Schizosaccharomyces pombe sds21 Serine/threonine-protein phosphatase PP1-2

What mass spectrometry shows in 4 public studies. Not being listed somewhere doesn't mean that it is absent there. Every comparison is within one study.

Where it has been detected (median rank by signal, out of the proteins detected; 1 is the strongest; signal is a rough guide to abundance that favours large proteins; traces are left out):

cultured cells | no. 1200 of 2400 (3 studies, 1100 to 1600)

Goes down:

Schizosaccharomyces pombe whole-cell lysates; phosphate-free medium for 4 h vs before starvation: 1.4x
Schizosaccharomyces pombe whole-cell lysates; phosphate-free medium for 8 h vs before starvation: 1.9x
Schizosaccharomyces pombe whole-cell lysates; phosphate-free medium for 12 h vs before starvation: 2.2x
Schizosaccharomyces pombe whole-cell lysates; phosphate-free medium for 24 h vs before starvation: 2.8x